Myosin-Ic (I79_014182) in Cricetulus griseus

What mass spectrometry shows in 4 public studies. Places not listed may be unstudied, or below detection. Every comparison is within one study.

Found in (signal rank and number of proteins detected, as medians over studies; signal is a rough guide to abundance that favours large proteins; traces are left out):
- CHO-K1 cells; #450 of 4400 (3 studies, 430 to 640)
- CHO-K1GS cells; #860 of 4700 (1 study)

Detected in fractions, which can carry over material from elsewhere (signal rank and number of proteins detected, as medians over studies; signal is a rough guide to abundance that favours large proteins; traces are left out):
- CHO cells, subcellular fractions pooled; #370 of 4600 (1 study)